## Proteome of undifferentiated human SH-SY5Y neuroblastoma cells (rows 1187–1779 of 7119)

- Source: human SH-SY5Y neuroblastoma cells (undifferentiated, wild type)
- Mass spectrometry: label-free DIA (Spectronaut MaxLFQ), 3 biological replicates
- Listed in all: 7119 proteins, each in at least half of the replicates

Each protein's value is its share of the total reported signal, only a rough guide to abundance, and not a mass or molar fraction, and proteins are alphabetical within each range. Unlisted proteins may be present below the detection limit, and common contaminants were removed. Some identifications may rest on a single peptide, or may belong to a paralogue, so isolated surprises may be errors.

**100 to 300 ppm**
- ADSS2
- AHNAK2
- AK1
- AKR1A1
- AMPD2
- ANXA11
- AP2B1
- ATP1B1
- ATP5PF
- ATXN2L
- BCL2L2
- BOD1L1
- CAPN2
- CBS
- CENPW
- CHMP5
- CLNS1A
- CMPK1
- CNN2
- COPS4
- CTPS1
- DAP3
- DAZAP1
- DBNL
- DBT
- DRG1
- DSTYK
- DYNC1LI1
- EEF1E1
- EIF2S3
- EIF4G2
- ELAVL4
- EML4
- ENSA
- GFUS
- GLS
- GRHPR
- HSP90AB2P
- HSPA1L
- HUWE1
- HYPK
- IDE
- LAMTOR1
- LOXL3
- MAP2K6
- MESD
- MOGS
- MPDU1
- MRPL3
- MRTO4
- MXRA7
- NCSTN
- NDUFA13
- NNT
- NUCB1
- PALM
- PAPSS1
- PDCD10
- PFDN5
- PGM3
- PHF5A
- PIR
- POLR2E
- PPIF
- PQBP1
- PSMD5
- RANBP2
- RCN1
- RPL18A
- RSBN1L
- RTN3
- SCFD1
- SEC61A1
- SEC61A2
- SELENOH
- SH3GL1
- SLC25A4
- SMAP
- SMARCE1
- SMC3
- SMC4
- SPCS3
- SUPT4H1
- TFAM
- THOC3
- TMED10
- TOR1AIP1
- TRAF2
- VAMP3
- VPS4B
- XPNPEP1
- YWHAQ

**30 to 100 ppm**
- ABI2
- ABRACL
- ACAD9
- ACBD3
- ADD2
- ADD3
- ADK
- ADPRS
- AFG3L2
- AGPS
- AKR7A2
- ALDH6A1
- ANO10
- ANXA4
- AP1B1
- AP1G1
- AP1M1
- AP2A1
- AP2A2
- AP2M1
- AP3D1
- ARGLU1
- ARHGAP1
- ARHGAP17
- ARHGEF1
- ARHGEF2
- ARL8A
- ASCC1
- ATL3
- ATP13A1
- ATP5MG
- ATP6V0D1
- ATP6V1F
- ATXN7L3B
- BAG2
- BAZ1A
- BCCIP
- BCORL1
- BDH2
- BID
- BPNT1
- BRD4
- BRIX1
- BROX
- BTF3
- BUD31
- CACNA2D1
- CAP2
- CAPN1
- CARMIL2
- CASP3
- CAST
- CCAR1
- CCDC47
- CCDC6
- CDC73
- CDK2
- CDV3
- CFDP1
- CGGBP1
- CHCHD3
- CHMP1A
- CHMP4B
- CHP1
- CIC
- CISD2
- CKS1B
- CLINT1
- CNOT1
- CNPY2
- CNRIP1
- COPE
- COPS2
- COPS5
- COPS6
- COPS8
- COPZ1
- COQ5
- COX17
- COX7C
- COX8A
- CPD
- CPSF3
- CPSF7
- CRIP2
- CRK
- CRMP1
- CRYZ
- CSNK2B
- CSRP2
- CTNNB1
- CTNNBL1
- CTNND1
- CTSB
- CYB5B
- DCPS
- DCTN3
- DCTN4
- DCUN1D5
- DDB2
- DDI2
- DDX19B
- DDX23
- DDX27
- DDX39A
- DDX47
- DECR1
- DENR
- DERL1
- DFFA
- DHFR
- DHRS7
- DIDO1
- DNAJC7
- DNAJC8
- DNMT1
- DNPEP
- DOCK7
- DPP3
- DPY30
- DR1
- DRAP1
- EBNA1BP2
- ECH1
- ECI1
- ECPAS
- EDC3
- EDC4
- EHD1
- EIF2AK2
- EIF2B1
- EIF4A2
- EIF4EBP1
- ELP3
- ENO3
- ENOPH1
- EPB41
- ERC1
- ETFA
- EXOC4
- FAF1
- FAM120A
- FAM50A
- FHL1
- FIS1
- FLOT2
- FN3K
- FTO
- FXYD6
- GABARAPL2
- GAR1
- GBA1
- GCLM
- GDAP1
- GFPT1
- GGH
- GMFB
- GNAI1
- GNL3
- GNPDA1
- GNS
- GPS1
- GRB2
- GRSF1
- GSDME
- GSR
- GSTK1
- GSTM3
- GTF2F2
- H2BC26
- HAGH
- HDGFL2
- HGS
- HIBADH
- HIBCH
- HIP1
- HK2
- HNRNPUL1
- HSP90AA4P
- HSPA14
- IDH3A
- IGF2R
- IK
- IMPA1
- INA
- INTS13
- ITGA1
- KANSL3
- KLC2
- KPNA3
- KPNA6
- LAMB1
- LAMP1
- LAMP2
- LAMTOR3
- LAMTOR5
- LAP3
- LARP1
- LGALS3BP
- LIG3
- LRP1
- LRPAP1
- LRRC40
- LRWD1
- LZIC
- MAD2L1
- MAGEA10
- MAP2K2
- MAPK1IP1L
- MAX
- MCRIP1
- MDC1
- MDN1
- MIA3
- MINPP1
- MKI67
- MOB1A
- MRE11
- MRPL12
- MRPL17
- MRPL19
- MRPL23
- MRPL24
- MRPL37
- MRPL38
- MRPL41
- MRPL43
- MRPL45
- MRPL47
- MRPL50
- MRPS22
- MRPS23
- MRPS34
- MRPS6
- MRPS7
- MSH3
- MTA1
- MTA2
- MTCH2
- MTCL2
- MTDH
- MTHFD1L
- MTHFD2
- MTREX
- MYH11
- MYO1C
- NAA50
- NAGK
- NCAM1
- NCAPG
- NCAPH
- NCKAP1
- NDRG3
- NDUFA9
- NDUFB11
- NDUFB3
- NDUFB4
- NDUFS2
- NDUFS7
- NDUFS8
- NDUFV1
- NEFM
- NEK9
- NELFCD
- NENF
- NFIB
- NHERF1
- NIFK
- NIPSNAP2
- NLN
- NME4
- NMT1
- NOC3L
- NPLOC4
- NRAS
- NRDC
- NT5DC2
- NTPCR
- NUDCD1
- NUDCD3
- NUDT1
- NUP133
- NUP155
- NUP160
- NUP98
- OCIAD1
- OGDH
- OPA1
- OSBP
- OXCT1
- P4HA1
- PAFAH1B1
- PAIP2
- PAK1
- PALS2
- PAXBP1
- PC
- PDE12
- PDS5A
- PEA15
- PEAK1
- PELP1
- PFDN4
- PFKL
- PFKP
- PGK2
- PGM2
- PGRMC2
- PHF6
- PLCG1
- PLPBP
- PMM2
- PMPCA
- PMVK
- PNPT1
- POGZ
- POLR1C
- POLR2A
- POLR2C
- POLR3F
- POR
- PPIL1
- PPP1CB
- PPP1R8
- PPP2R5C
- PPP2R5D
- PPP2R5E
- PPP4R1
- PPP5C
- PPP6R3
- PPT1
- PRCP
- PREP
- PRKACB
- PRKAR2A
- PRKG1
- PRKRA
- PRPS1
- PRPS2
- PRPSAP2
- PSMB3
- PSMB4
- PSMD10
- PSMD9
- PSME3IP1
- PSPC1
- PTCD3
- PTK7
- PTPN1
- PYM1
- QDPR
- QNG1
- RAB18
- RAB21
- RAB2A
- RAB3GAP2
- RABL6
- RAD21
- RALA
- RANBP3
- RANGAP1
- RBM12
- RBM15
- RBM23
- RBM42
- REEP5
- RFC1
- RFC5
- RIC8A
- RNF20
- RNF40
- RNMT
- RPA2
- RPL7L1
- RPRD1B
- RPS27L
- RRM1
- RRM2
- RRP1B
- RRS1
- SAMM50
- SAP18
- SAP30BP
- SART1
- SBDS
- SCAF4
- SCML2
- SDCBP
- SDHB
- SEC16A
- SEC23IP
- SEC61G
- SEC63
- SEPTIN6
- SERPINB6
- SF3A2
- SFXN3
- SH3BGRL
- SIN3A
- SLC16A1
- SLC25A11
- SLC3A2
- SLTM
- SMAD2
- SMARCC2
- SMS
- SNRPB
- SNRPC
- SNW1
- SNX1
- SNX12
- SNX2
- SNX6
- SON
- SPAG9
- SRC
- SRP54
- SRP72
- SRPRA
- SRPRB
- SRSF10
- SRSF11
- SRSF5
- STK24
- STK26
- STUB1
- STXBP1
- SUCLA2
- SUCLG1
- SUMF2
- SUMO2
- SUPT6H
- SURF4
- SYAP1
- SYMPK
- SYNE2
- SYNJ2BP
- SYPL1
- TAPT1
- TBC1D20
- TBL3
- TCEA1
- TCEAL3
- TES
- TFB2M
- THOP1
- THYN1
- TIMM44
- TIMM50
- TIPRL
- TKFC
- TMED4
- TMED5
- TMED9
- TMEM43
- TMEM97
- TNS3
- TOMM5
- TOMM6
- TP53BP1
- TP53I3
- TRAPPC3
- TRIM25
- TRIR
- TRNT1
- TSG101
- TTLL12
- TUBA3C/TUBA3D
- TWF2
- TXLNA
- UBE2D2
- UBE2O
- UBE4B
- UBL5
- UBQLN2
- UBQLN4
- UBR4
- UBTF
- UFC1
- UFM1
- UQCRQ
- URM1
- UROD
- UTP14A
- VAPB
- VGF
- VPS13C
- WASL
- WBP11
- WDR35
- XPO5
- YTHDF2
- ZC3HAV1
- ZC3HAV1L
- ZNF207
- ZNF221
- ZNF326
- ZNF512
- ZNRD2
- ZPR1
- ZW10